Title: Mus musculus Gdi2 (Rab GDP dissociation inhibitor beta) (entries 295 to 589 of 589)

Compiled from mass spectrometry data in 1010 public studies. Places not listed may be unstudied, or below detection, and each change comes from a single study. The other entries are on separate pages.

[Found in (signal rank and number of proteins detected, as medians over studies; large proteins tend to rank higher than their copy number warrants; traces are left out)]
• dentate gyrus — rank 360 of 3800 (2 studies, 280 to 430)
• heart — rank 340 of 3300 (39 studies, middle half 270 to 440)
• left ventricle — rank 400 of 4600 (7 studies, 110 to 550)
• retina — rank 330 of 3000 (16 studies, middle half 250 to 390)
• right ventricle — rank 410 of 4800 (4 studies, 260 to 580)
• C2C12 myotubes — rank 360 of 3700 (4 studies, 210 to 840)
• cortical projection neurons — rank 230 of 1400 (1 study)
• thoracic aorta — rank 400 of 4400 (2 studies, 240 to 560)
• skeletal muscle — rank 350 of 3200 (17 studies, middle half 290 to 430)
• round spermatids — rank 490 of 6100 (2 studies, 440 to 540)
• colon tuft cells — rank 180 of 830 (1 study)
• prostate — rank 350 of 3100 (2 studies, 340 to 360)
• Pfa1 embryonic fibroblasts — rank 280 of 1900 (1 study)
• gonadal white adipose tissue — rank 210 of 1000 (1 study)
• hematopoietic stem cells — rank 250 of 1500 (3 studies, 130 to 370)
• seminal vesicle — rank 150 of 560 (1 study)
• glomerulus — rank 430 of 4200 (5 studies, 150 to 690)
• soleus muscle — rank 390 of 3500 (8 studies, middle half 310 to 440)
• triceps brachii muscle — rank 300 of 2000 (1 study)
• bone marrow myeloid cells — rank 120 of 300 (1 study)
• tibialis anterior muscle — rank 300 of 1900 (4 studies, 290 to 380)
• abscess interface (Mus musculus with Staphylococcus aureus) — rank 320 of 2200 (1 study)
• CT26 cells — rank 320 of 2100 (1 study)
• tendon — rank 370 of 3000 (2 studies, 180 to 570)
• femur — rank 420 of 3700 (2 studies, 410 to 440)
• brain interstitial fluid — rank 160 of 510 (1 study)
• myeloid-derived suppressor cells — rank 130 of 340 (1 study)
• B16-F10 cells — rank 610 of 7400 (1 study)
• extensor digitorum longus muscle — rank 420 of 3400 (2 studies, 360 to 480)
• NSC-34 cells — rank 580 of 6300 (1 study)
• hepatoma cells — rank 680 of 8600 (1 study)
• gastrocnemius muscle — rank 380 of 2700 (7 studies, 260 to 540)
• gastric epithelial cells — rank 490 of 4400 (1 study)
• heart left ventricle — rank 370 of 2500 (8 studies, middle half 280 to 440)
• cardiomyocytes — rank 320 of 1800 (3 studies, 270 to 370)
• forebrain excitatory neurons — rank 520 of 4700 (1 study)
• quadriceps muscle — rank 430 of 3100 (3 studies, 260 to 500)
• activated CD4+ T cells — rank 520 of 4600 (2 studies, 510 to 530)
• kidney cortex — rank 320 of 1700 (2 studies, 250 to 400)
• pancreatic ductal adenocarcinoma xenograft (Homo sapiens with Mus musculus) — rank 420 of 2800 (1 study)
• dendritic cells — rank 190 of 560 (1 study)
• GT1-7 cells — rank 490 of 3700 (1 study)
• KPK cells — rank 500 of 3700 (1 study)
• muscle-tendon junction — rank 490 of 3400 (1 study)
• hepatocytes — rank 530 of 3900 (5 studies, 200 to 1600)
• mast cells — rank 680 of 6600 (1 study)
• amniotic fluid — rank 200 of 530 (1 study)
• trachea — rank 300 of 1300 (1 study)
• flexor digitorum brevis muscle — rank 350 of 1700 (1 study)
• cecal submucosal edema — rank 400 of 2100 (1 study)
• sperm — rank 570 of 4200 (3 studies, 400 to 790)
• small intestine epithelium — rank 580 of 4200 (2 studies, 420 to 730)
• liver-recruited macrophages — rank 610 of 4600 (1 study)
• kidney abscess (Mus musculus with Staphylococcus aureus) — rank 430 of 2100 (1 study)
• MH22a cells — rank 760 of 6300 (1 study)
• carotid artery — rank 170 of 300 (1 study)
• humerus — rank 160 of 240 (1 study)
• heart endothelial cells — rank 310 of 820 (1 study)
• hippocampal graft (Homo sapiens with Mus musculus) — rank 960 of 7600 (1 study)
• feces (microbial community with Mus musculus) — rank 320 of 750 (1 study)
• EpH4 cells — rank 500 of 1800 (1 study)
• RIL-175 cells — rank 520 of 1900 (1 study)
• ear dermis — rank 530 of 2000 (1 study)
• primary hepatocytes — rank 860 of 4900 (2 studies, 320 to 1400)
• urine — rank 320 of 640 (3 studies, 160 to 440)
• ascites — rank 490 of 1500 (2 studies, 470 to 510)
• cerebral microvessels — rank 620 of 2300 (1 study)
• intestinal villus — rank 420 of 1000 (1 study)
• rod photoreceptors — rank 450 of 1100 (1 study)
• back skin dermis — rank 610 of 1900 (1 study)
• MC3T3 cells — rank 320 of 480 (1 study)
• kidney tubules — rank 1200 of 6100 (2 studies, 1000 to 1300)
• colon epithelium (Mus musculus with Citrobacter rodentium) — rank 1200 of 6300 (1 study)
• blood plasma — rank 490 of 1000 (6 studies, 210 to 710)
• cone photoreceptors — rank 540 of 1100 (1 study)
• cerebrospinal fluid — rank 710 of 1900 (4 studies, 630 to 780)
• Renca cells — rank 500 of 920 (1 study)
• type II pneumocytes — rank 690 of 1600 (1 study)
• KP-1 cells — rank 1100 of 3600 (1 study)
• cecal contents (microbial community with Mus musculus) — rank 760 of 1800 (1 study)
• intestinal crypt (Paneth cell-enriched) — rank 590 of 1000 (1 study)
• skeletal muscle fibers — rank 760 of 1700 (2 studies, 700 to 830)
• blood serum — rank 610 of 950 (2 studies, 540 to 680)
• intestinal crypts — rank 1400 of 3800 (2 studies, 960 to 1800)
• renal proximal tubule cells — rank 1100 of 2000 (1 study)
• mammary xenograft tumor (Homo sapiens with Mus musculus) — rank 3100 of 8100 (1 study)

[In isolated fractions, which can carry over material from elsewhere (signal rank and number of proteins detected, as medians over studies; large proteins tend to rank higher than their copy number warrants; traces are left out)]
• cortical cultures, culture medium — rank 33 of 2500 (1 study)
• cortical cultures, culture medium (Mus musculus with Human alphaherpesvirus 1) — rank 34 of 2600 (1 study)
• MIN6 cells, culture medium — rank 24 of 1100 (1 study)
• cerebral cortex, cytosol — rank 70 of 8200 (1 study)
• hippocampus, cytosol — rank 70 of 7800 (1 study)
• MH-S cells, extracellular vesicles — rank 52 of 4300 (1 study)
• small intestine, extracellular vesicles — rank 24 of 900 (1 study)
• primary myoblasts, cytoplasm — rank 58 of 3800 (1 study)
• C2C12 cells, cytoplasm — rank 87 of 6900 (1 study)
• embryonic fibroblasts, cytoplasm — rank 47 of 2000 (1 study)
• cortical neuron neurites, neurites — rank 73 of 4500 (1 study)
• bone marrow-derived macrophages, culture medium — rank 39 of 1200 (1 study)
• gonadal white adipocytes, culture medium — rank 99 of 6900 (1 study)
• Renca cells, extracellular vesicles — rank 35 of 840 (1 study)
• bone marrow c-Kit+ cells, culture medium — rank 43 of 1000 (1 study)
• astrocytes, culture medium — rank 79 of 3400 (1 study)
• embryonic stem cells, cytosol — rank 80 of 3300 (1 study)
• pancreatic cancer cells, culture medium — rank 76 of 2800 (1 study)
• liver, post-nuclear supernatant — rank 93 of 3800 (1 study)
• 9091 pancreatic cancer cells, culture medium — rank 81 of 2700 (1 study)
• dermal microvascular endothelial cells, extracellular vesicles — rank 92 of 3300 (1 study)
• inferior colliculus, synaptosome-enriched P2 fraction — rank 120 of 4700 (1 study)
• cortical neurons, membranes — rank 79 of 1900 (1 study)
• brain, synaptic vesicles — rank 100 of 3100 (1 study)
• bone marrow, cytoplasm — rank 160 of 7300 (1 study)
• brain endothelial cells, culture medium — rank 85 of 2000 (1 study)
• brain endothelial cells, extracellular vesicles — rank 140 of 4900 (1 study)
• cortical neurons, axons — rank 68 of 1100 (1 study)
• 4T1 cells, extracellular vesicles — rank 70 of 1100 (1 study)
• brain microvessels, microvascular fragments — rank 200 of 9100 (1 study)
• mesothelial cells, cytosol — rank 140 of 4200 (1 study)
• HCA1 hepatocellular carcinoma cells, extracellular vesicles — rank 56 of 560 (1 study)
• cortical neuron soma, soma — rank 180 of 5800 (1 study)
• T-cell blasts, T-cell immunological synaptosomes — rank 140 of 3300 (1 study)
• striatum, synaptosomes — rank 220 of 7800 (1 study)
• lens, membranes — rank 44 of 330 (1 study)
• liver, extracellular vesicles — rank 92 of 1400 (1 study)
• lens, cytoskeleton — rank 35 of 200 (1 study)
• bone marrow neutrophils, neutrophil extracellular traps — rank 170 of 4600 (1 study)
• cerebral cortex, synaptosomes — rank 210 of 6400 (2 studies, 130 to 280)
• Melan-A cells, extracellular vesicles — rank 76 of 830 (1 study)
• Tm1 cells, culture medium — rank 81 of 940 (1 study)
• hepatocytes, culture medium — rank 98 of 1400 (1 study)
• embryonic fibroblasts, membranes — rank 160 of 3700 (1 study)
• fibroblasts, culture medium — rank 120 of 1900 (2 studies, 75 to 160)
• bone marrow-derived macrophages, extracellular vesicles — rank 81 of 830 (1 study)
• brain and spinal cord, myelin — rank 190 of 4400 (1 study)
• hippocampus, soluble fraction — rank 110 of 1500 (1 study)
• striatum, crude synaptosomes — rank 86 of 830 (1 study)
• MC38 cells, culture medium — rank 130 of 1800 (1 study)
• brain, synaptoneurosomes — rank 200 of 4300 (1 study)
• 8661 pancreatic cancer cells, culture medium — rank 160 of 2600 (1 study)
• liver, cytoplasm — rank 250 of 6600 (1 study)
• tail tendon, soluble fraction — rank 160 of 2600 (1 study)
• embryonic fibroblasts, culture medium — rank 150 of 2300 (2 studies, 76 to 230)
• bone marrow neutrophils, neutrophil extracellular traps (Mus musculus with SFTS virus) — rank 210 of 4200 (1 study)
• RAW264.7 cells, culture medium — rank 87 of 680 (1 study)
• spleen macrophages, culture medium — rank 56 of 280 (1 study)
• MC3T3-E1 osteoblasts, extracellular vesicles — rank 86 of 650 (1 study)
• mast cells, secretome — rank 63 of 340 (1 study)
• TKE2 cells, extracellular vesicles — rank 120 of 1200 (1 study)
• B16-F10 cells, protein aggregates — rank 130 of 1400 (1 study)
• cerebral cortex, synaptoneurosomes — rank 260 of 5500 (2 studies, 120 to 400)
• intestinal organoids, mitochondria — rank 180 of 2700 (1 study)
• gastrocnemius muscle, soluble fraction — rank 230 of 4300 (1 study)
• cerebellar neurons, axons — rank 120 of 1100 (1 study)
• skeletal muscle, cytosol — rank 140 of 1500 (1 study)
• Melan-a cells, culture medium — rank 100 of 850 (1 study)
• dental epithelium, cytoplasm — rank 100 of 790 (1 study)
• pancreas, soluble fraction — rank 230 of 4000 (1 study)
• hippocampus, synaptosomes — rank 230 of 3900 (6 studies, 170 to 850)
• T-cell blasts, exosomes — rank 210 of 3100 (1 study)
• stem cells, chromatin — rank 250 of 4300 (1 study)
• 4T1 cells, microvesicles — rank 84 of 460 (1 study)
• hepatic stellate cells, cytosol — rank 220 of 3100 (1 study)
• cultured cancer cell lines, extracellular vesicles — rank 150 of 1400 (1 study)
• dermal fibroblasts, culture medium — rank 140 of 1200 (2 studies, 84 to 190)
• heart, membranes — rank 280 of 4900 (1 study)
• mast cell intracellular traps, secretome — rank 85 of 440 (1 study)
• cytotoxic T cells, extracellular vesicles — rank 140 of 1100 (2 studies, 53 to 220)
• striatum synaptosomes, synaptosomes — rank 210 of 2500 (1 study)
• hippocampus, FACS-sorted mossy fiber synaptosomes — rank 210 of 2400 (1 study)
• heart left ventricle, soluble fraction — rank 270 of 3800 (1 study)
• iKras PDAC cells, OOPS organic phase — rank 220 of 2600 (1 study)
• primary neurons, culture medium — rank 96 of 470 (1 study)
• cancer-associated fibroblasts, culture medium — rank 260 of 3400 (1 study)
• brain, amyloid plaques — rank 110 of 610 (1 study)
• synaptosomes — rank 220 of 2300 (2 studies, 160 to 280)
• lung, soluble fraction — rank 210 of 1900 (1 study)
• striatum, extracellular vesicles — rank 140 of 790 (1 study)
• frontal cortex, synaptosomes — rank 280 of 3000 (1 study)
• brain, myelin — rank 190 of 1300 (2 studies, 120 to 260)
• small intestinal epithelial cells, cytosol — rank 370 of 4900 (1 study)
• 67NR cells, extracellular vesicles — rank 120 of 510 (1 study)
• 3T3-J2 fibroblasts, culture medium — rank 180 of 1100 (1 study)
• MIN6 cells, extracellular vesicles — rank 180 of 1100 (1 study)
• retina outer nuclear layer, outer nuclear layer — rank 300 of 3200 (1 study)
• spleen, integral membranes — rank 260 of 2200 (1 study)
• SCLC cells, extracellular vesicles — rank 260 of 2300 (1 study)
• brain, mitochondria — rank 270 of 2400 (3 studies, 250 to 440)
• B16-F1 cells, extracellular vesicles — rank 210 of 1500 (1 study)
• pancreatic cancer cell lines, culture medium — rank 140 of 650 (1 study)
• lung, insoluble fraction — rank 260 of 2000 (1 study)
• retina photoreceptor segments, photoreceptor segments — rank 320 of 3000 (1 study)
• reprogrammed hepatocytes, culture medium — rank 240 of 1700 (1 study)
• lung, nuclear extract — rank 520 of 7400 (1 study)
• brain, extracellular vesicles — rank 250 of 1700 (4 studies, 98 to 400)
• kidney, extracted fraction — rank 300 of 2300 (1 study)
• sciatic nerve, myelin — rank 200 of 1000 (1 study)
• dental epithelium, nucleus — rank 280 of 2000 (1 study)
• C2C12 myotubes, culture medium — rank 220 of 1200 (1 study)
• lung, integral membranes — rank 300 of 2200 (1 study)
• B16-F1R2 cells, extracellular vesicles — rank 250 of 1500 (1 study)
• Neuro-2a cells, soluble fraction — rank 230 of 1300 (1 study)
• bone marrow, membranes — rank 610 of 8500 (1 study)
• T cells, extracellular vesicles — rank 160 of 620 (1 study)
• epiblast stem cells, chromatin — rank 430 of 4000 (1 study)
• B16-F10 cells, extracellular vesicles — rank 260 of 1400 (2 studies, 210 to 320)
• spinal cord, insoluble fraction — rank 430 of 3800 (1 study)
• skeletal muscle, soluble fraction — rank 390 of 3100 (1 study)
• lung, extracellular vesicles — rank 360 of 2600 (1 study)
• embryonic stem cells, chromatin — rank 440 of 3500 (3 studies, 420 to 600)
• K7M2 cells, extracellular vesicles — rank 200 of 700 (1 study)
• early differentiated embryonic stem cells, chromatin — rank 520 of 4200 (1 study)
• brain, synaptosomes — rank 340 of 1800 (1 study)
• RAW264.7 cells, phagosomes — rank 430 of 2800 (1 study)
• urinary bladder, integral membranes — rank 360 of 1800 (1 study)
• forebrain, integral membranes — rank 370 of 1900 (1 study)
• mesothelial cells, membranes — rank 650 of 6000 (1 study)
• E0771 LM2 cells, plasma membrane — rank 490 of 3300 (1 study)
• brain, membranes — rank 540 of 3700 (4 studies, 140 to 700)
• induced regulatory T cells, cell surface — rank 440 of 2400 (1 study)
• striatum, synaptic mitochondria — rank 290 of 1000 (1 study)
• hippocampus, P2 membrane fraction — rank 490 of 2900 (1 study)
• iKras PDAC cells, RNA-bound proteins (OOPS interface) — rank 500 of 2600 (1 study)
• liver, membranes — rank 600 of 3500 (1 study)
• splenic dendritic cells, plasma membrane — rank 380 of 1400 (1 study)
• cerebellum, synaptic membranes — rank 570 of 3000 (1 study)
• embryonic stem cells, nucleus — rank 780 of 5400 (2 studies, 160 to 1400)
• striatum, synaptic membranes — rank 570 of 2700 (2 studies, 570 to 580)
• heart, mitochondria — rank 500 of 2000 (1 study)
• C2C12 cells, nucleus — rank 850 of 5800 (1 study)
• kidney, nuclear extract — rank 1000 of 7200 (1 study)
• MC3T3-E1 cells, matrix vesicles — rank 490 of 1600 (1 study)
• heart, decellularized extracellular matrix — rank 630 of 2600 (1 study)
• primary hepatocytes, culture medium — rank 680 of 2900 (1 study)
• primary hepatocytes, insoluble fraction — rank 600 of 2200 (1 study)
• embryonic stem cells, nuclear extract — rank 750 of 3200 (2 studies, 420 to 1100)
• hippocampus, synaptic membranes — rank 730 of 2900 (1 study)
• brown adipose tissue, mitochondria — rank 1000 of 4300 (1 study)
• prefrontal cortex, synaptic membranes — rank 860 of 3100 (1 study)
• liver, nuclear extract — rank 1300 of 6500 (1 study)
• retina, membranes — rank 1200 of 4200 (1 study)
• hepatic stellate cells, membranes — rank 1200 of 3900 (1 study)
• small intestinal epithelial cells, membranes — rank 1700 of 6400 (1 study)

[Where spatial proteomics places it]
• cytosol — E14TG2a cells, RAW264.7 cells

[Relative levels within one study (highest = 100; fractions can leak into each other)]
• thymus 100, spleen 80, lung 60, kidney 31
• 4-cell embryo 100, late 2-cell embryo 89, late 1-cell embryo 87, morula 87, down to blastocyst 38
• cultured microglia 100, microglia 49, BV-2 cells 28
• sciatic nerve 100, dorsal spinal cord 62, paw skin 61, dorsal root ganglion 33
• fractions of neural stem cells: cytosol 100, whole 48, nucleus 11

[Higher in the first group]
• amniotic fluid of mouse fetuses | day 17 vs day 15 | 4.5-fold (n=3)
• neutrophils differentiated from mouse Hoxb8 cells for 4 days vs mouse Hoxb8 cell-derived progenitors, before differentiation | day 4 neutrophils vs day 0 progenitors, control cells | 1.5-fold (n=3)
• culture medium of mini-gut organoids grown from mouse Lgr5+ intestinal stem cells | differentiated enterocyte-like state (Wnt inhibition with IWP-2) vs crypt-like state (Wnt stimulation with CHIR99021) | 1.5-fold (n=2)
• whole lenses of postnatal day 1 C57BL/6J mice vs whole lenses of embryonic day 15.5 C57BL/6J mice | postnatal day 1 vs embryonic day 15.5, wild type | 1.9-fold (n=3)
• matrix vesicles isolated from extracellular matrix of MC3T3-E1 mouse osteoblast cultures | day 21 vs day 7 of osteogenic differentiation | 1.4-fold (n=3)
• right ventricle of mice | Pkp2 conditional knockout vs control | 1.3-fold (n=5)
• flow-sorted splenic CD4+ T cells from Plasmodium chabaudi-infected mice at day 6 of infection | activated (CD11a-positive) vs control (CD11a-negative) CD4+ T cells, in wild-type mice | 1.5-fold (n=3)

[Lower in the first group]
• amniotic fluid of mouse fetuses | day 15 vs day 13 | 2.1-fold (n=3)
• B cells purified from lymph nodes of adult C57BL/6 mice | anti-IgM + anti-CD40 + IL-4 (40 h) vs naive | 1.6-fold (n=3)
• B cells purified from lymph nodes of adult C57BL/6 mice | anti-IgM + IL-4 (40 h) vs naive | 1.9-fold (n=3)
• blastocysts from C57BL/6J female x PWK/PhJ male mice, cultured in vitro from 8-cell embryos vs full-grown oocytes of C57BL/6J female mice | blastocyst vs full-grown oocyte | 3.2-fold (n=2)
• serum of mice | H. pylori gavage (4 weeks) vs water gavage | 1.5-fold (n=6)
• myelin purified from brains of mice | Fa2h knockout vs wild type, at 13 months of age | 1.5-fold (n=3)
• primary CD4+ T cells from mice transduced with an empty vector | CD3/CD28 activation for 24 h vs non-stimulated, empty vector | 1.6-fold (n=4)
• primary CD4+ T cells from mice transduced with an empty vector | CD3/CD28 activation for 48 h vs non-stimulated, empty vector | 1.7-fold (n=4)
• EpCAM+ colonic epithelial cells sorted from distal colon of C57BL/6 mice | wild-type C. rodentium-attached cells (6 dpi) vs uninfected | 2.2-fold (n=3)
• EpCAM+ colonic epithelial cells sorted from distal colon of C57BL/6 mice | CRM12 C. rodentium-attached cells (6 dpi) vs uninfected | 2.1-fold (n=3)
• EpCAM+ colonic epithelial cells sorted from distal colon of C57BL/6 mice | C. rodentium-attached vs non-attached cells, CRM12 infection at 6 dpi | 1.4-fold (n=3)
• mouse embryonic fibroblasts and early iPSC colonies during reprogramming with Yamanaka factors | CYLD-deficient vs wild-type, day 3 of reprogramming | 2.6-fold (n=3)
• mouse embryonic fibroblasts and early iPSC colonies during reprogramming with Yamanaka factors | CYLD-deficient vs wild-type, day 4 of reprogramming | 3.3-fold (n=3)
• intestinal epithelial cells isolated from the colon of mice | wild-type Citrobacter rodentium infection vs uninfected | 1.6-fold (n=2)
• oocyte-like cells (mini-oocytes) induced in culture from mouse embryonic stem cells vs fully grown oocytes collected from ovaries of mice | 4F mini-oocytes (day 21) vs in vivo fully grown oocytes | 1.6-fold (n=3)
• oocyte-like cells (mini-oocytes) induced in culture from mouse embryonic stem cells vs fully grown oocytes collected from ovaries of mice | 8F mini-oocytes (day 21) vs in vivo fully grown oocytes | 1.6-fold (n=3)
• serum-free conditioned medium of mouse RAW264.7 macrophage cells | DMXAA (4 h) vs DMSO | 1.9-fold (n=3)

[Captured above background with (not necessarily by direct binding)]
• acyl-biotin exchange pull-downs from immortalized mouse bone marrow-derived macrophages | hydroxylamine-treated vs no-hydroxylamine control, untreated cells | 3-fold (n=3)
• acyl-biotin exchange pull-downs from immortalized mouse bone marrow-derived macrophages | hydroxylamine-treated vs no-hydroxylamine control, LPS-stimulated cells | 2.8-fold (n=3)
• streptavidin pull-downs from medial forebrain bundle of adult mice with APEX2 expressed in dopaminergic neurons | APEX2 labeling vs APEX2-negative control | 2.2-fold (n=4)
• streptavidin pull-downs from mouse N2a cells stably expressing myc-APEX2-CCNF | APEX2-CCNF biotinylation with biotin-phenol vs without biotin-phenol | 13-fold (n=3)
• anti-HA lysosome immunoprecipitates from mouse Neuro-2a neuroblastoma cells | TMEM192-3xHA anti-HA LysoIP vs untagged background, cells expressing human APOE4 | 7.7-fold (n=3)

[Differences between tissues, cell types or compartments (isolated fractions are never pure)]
• Mus musculus brain | MDVs vs parental mitochondria, PINK1 wild-type | 3.6-fold lower (n=3)
• Mus musculus | brain capillary fraction vs whole brain lysate | 5.6-fold lower (n=4)
• Mus musculus | GFP-positive interneurons vs GFP-negative cells, both from sham mice | 1.7-fold lower (n=6)
• Mus musculus | GFP-positive interneurons vs GFP-negative cells, both sham | 2.9-fold lower (n=6)
• Mus musculus | dorsal spinal cord vs dorsal root ganglia | 1.9-fold higher (n=6)
• Mus musculus nuclear extract | kidney vs liver, ZT7 | 2.2-fold higher (n=3)
• Mus musculus | lung vs kidney | 1.7-fold higher (n=3)
• Mus musculus nuclear extract | lung vs liver, ZT7 | 3.4-fold higher (n=3)
• mouse neural stem cells | nucleus vs whole cell input | 4.6-fold lower (n=4)
• mouse neural stem cells | nucleus vs cytosol | 9.6-fold lower (n=4)
• Mus musculus | pDC vs cDC1 | 1.5-fold lower (n=4)
• Mus musculus | podocytes vs endothelial cells | 1.8-fold lower (n=5)
• Mus musculus | epithelial cell-enriched fraction vs whole jejunum tissue | 1.6-fold lower (n=9)
• Mus musculus T-cell blasts | TIS vs parental cell lysate | 2-fold higher (n=3)
• Mus musculus T-cell blasts | exosomes vs parental cell lysate | 1.7-fold higher (n=3)
• Mus musculus T-cell blasts | TIS vs parental cell lysate | 1.5-fold higher (n=3)
• Mus musculus T-cell blasts | exosomes vs parental cell lysate | 2.7-fold higher (n=3)

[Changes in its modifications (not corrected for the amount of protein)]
• S427 phosphorylation (Q61598): ULK1/ULK2 double knockout mouse embryonic fibroblasts | human ULK1 re-expression vs vector control, both starved in HBSS | 11-fold higher (n=5)
• Y38 phosphotyrosine (Q61598): mouse NMuMG mammary epithelial cells stably expressing the indicated construct | Fgfr2 lacking exon 18 vs full-length Fgfr2 | 3.2-fold higher (n=3)